# Atp5b, ATP synthase subunit beta, Mesocricetus auratus [A0A1U8BS59]

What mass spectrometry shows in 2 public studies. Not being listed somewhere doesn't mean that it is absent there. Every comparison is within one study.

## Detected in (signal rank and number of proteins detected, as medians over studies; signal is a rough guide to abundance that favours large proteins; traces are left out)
* inferior colliculus | #4 of 5000 (1 study)
* BHK-21 cells | #500 of 7000 (1 study)

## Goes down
* hamster BHK-21 fibroblast cells; 4 °C cold exposure vs 37 °C: 1.4-fold (n=4)